# Fjoh_1627, UspA domain protein, Flavobacterium johnsoniae

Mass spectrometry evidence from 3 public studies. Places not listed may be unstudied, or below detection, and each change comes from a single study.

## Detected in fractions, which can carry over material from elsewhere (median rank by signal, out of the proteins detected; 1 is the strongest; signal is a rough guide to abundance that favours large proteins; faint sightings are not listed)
- cultured cells, outer membrane	rank 120 of 1800 (1 study)
- cultured cells, soluble fraction	rank 160 of 2400 (1 study)
- cultured cells, membranes	rank 260 of 1700 (2 studies, 240 to 290)